== Canis lupus YWHAQ 14-3-3 protein theta ==

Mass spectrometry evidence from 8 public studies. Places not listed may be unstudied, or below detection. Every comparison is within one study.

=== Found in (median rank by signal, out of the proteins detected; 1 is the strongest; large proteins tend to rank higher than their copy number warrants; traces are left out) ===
endothelial colony-forming cells: #270 of 7200 (1 study)
mammary tumor: #220 of 2000 (1 study)
cerebrospinal fluid: #390 of 1000 (1 study)

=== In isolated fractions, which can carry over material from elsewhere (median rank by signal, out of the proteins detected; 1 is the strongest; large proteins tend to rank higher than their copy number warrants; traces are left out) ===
distal colon, mucus: #87 of 3600 (1 study)
proximal colon, mucus: #97 of 3200 (1 study)
ileum, mucus: #110 of 3100 (1 study)
jejunum, mucus: #120 of 3500 (1 study)
cecum, mucus: #130 of 2700 (1 study)
duodenum, mucus: #140 of 3300 (1 study)
cerebrospinal fluid, extracellular vesicles: #140 of 1300 (1 study)
MDCK cells, extracellular vesicles: #110 of 680 (2 studies, 73 to 150)
dog uterine stromal cells, extracellular vesicles: #270 of 2200 (1 study)
cerebrospinal fluid, SEC fraction 4: #270 of 1100 (1 study)

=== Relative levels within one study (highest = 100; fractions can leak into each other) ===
fractions of cerebrospinal fluid: extracellular vesicles 100, SEC fraction 4 26, whole 11, depleted of abundant proteins 10, down to SEC fraction 5 4

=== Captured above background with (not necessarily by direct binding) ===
streptavidin pull-downs of APEX2 proximity-labelled proteins from MDCK-II cells | Pals1-APEX2-EGFP with H2O2 (0 min) vs no-peroxide control | 5.5-fold (n=3)

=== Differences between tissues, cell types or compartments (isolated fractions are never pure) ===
pooled cerebrospinal fluid from dogs | SEC fraction 3 (EV-enriched) vs intact CSF | 8.5-fold higher (n=3)
pooled cerebrospinal fluid from dogs | SEC fraction 3 vs SEC fraction 4 | 2.4-fold higher (n=3)
pooled cerebrospinal fluid from dogs | SEC fraction 3 vs SEC fraction 5 | 18-fold higher (n=3)